## Bacteroides thetaiotaomicron BT_2807 Glycoside hydrolase, family 35

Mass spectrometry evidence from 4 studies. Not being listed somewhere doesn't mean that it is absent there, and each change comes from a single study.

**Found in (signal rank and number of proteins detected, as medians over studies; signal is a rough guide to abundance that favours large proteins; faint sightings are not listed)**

cultured cells  rank 770 of 1500 (1 study)

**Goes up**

rokA (glucokinase) deletion vs wild type, in whole cells of Bacteroides thetaiotaomicron VPI-5482: 5.2× (n=5)
rokA deletion in ppGpp0 background vs ppGpp0 alone, in whole cells of Bacteroides thetaiotaomicron VPI-5482: 4.6× (n=6)

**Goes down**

egg-white protein vs yeast protein as sole carbon source, in Bacteroides thetaiotaomicron VPI-5482 cultures in minimal medium: 4.4× (n=4)
glucose-6-phosphate dehydrogenase (BT1221) deletion vs wild type, in outer membrane vesicles from cultures of Bacteroides thetaiotaomicron VPI-5482: 13× (n=5)